Sus scrofa eukaryotic translation initiation factor 3 subunit A (XP_001928377.1)

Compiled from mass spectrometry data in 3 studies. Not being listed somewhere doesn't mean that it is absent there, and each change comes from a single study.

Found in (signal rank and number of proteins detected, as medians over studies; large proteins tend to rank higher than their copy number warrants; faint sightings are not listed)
- muscle satellite cells  #520 of 2700 (1 study)
- heart  #570 of 1700 (1 study)
- skeletal muscle (thigh)  #630 of 1700 (1 study)
- skeletal muscle (upper arm)  #640 of 1600 (1 study)
- skeletal muscle  #690 of 1800 (2 studies, 470 to 910)